Title: Bordetella pertussis BP2177, N-acetyltransferase domain-containing protein

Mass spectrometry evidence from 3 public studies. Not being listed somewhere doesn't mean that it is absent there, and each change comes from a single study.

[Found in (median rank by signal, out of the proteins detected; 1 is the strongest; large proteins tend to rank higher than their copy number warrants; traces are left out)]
cultured cells  #920 of 1900 (2 studies, 720 to 1100)

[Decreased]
Bordetella pertussis Tohama I cultured in Steiner-Scholte medium | hfq deletion vs wild type, both in iron-replete medium | quantified only in WT iron-replete (n=4)
Bordetella pertussis Tohama I cultured in Steiner-Scholte medium | hfq deletion vs wild type, both in iron-depleted medium | quantified only in WT iron-depleted (n=4)